## map2k6, Dual specificity mitogen-activated protein kinase kinase 6 in Danio rerio

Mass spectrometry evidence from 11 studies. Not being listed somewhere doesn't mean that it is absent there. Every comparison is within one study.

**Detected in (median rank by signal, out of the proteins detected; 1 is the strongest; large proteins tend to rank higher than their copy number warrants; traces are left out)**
- brain  no. 160 of 800 (1 study)
- retina  no. 290 of 1300 (1 study)
- embryo  no. 1300 of 5700 (2 studies, 740 to 1900)
- sperm  no. 1500 of 4700 (1 study)
- atrium  no. 1600 of 5300 (1 study)
- larva  no. 1800 of 6000 (1 study)
- liver  no. 1700 of 5200 (1 study)
- ventricle  no. 1700 of 5000 (1 study)
- larval trunk  no. 2100 of 5700 (1 study)
- eye  no. 1700 of 2700 (1 study)

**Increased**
- day 18 (early stationary phase) vs day 7 (mid-exponential phase) — zebrafish PAC2 embryonic cell line cultured cells — 1.5x (n=3)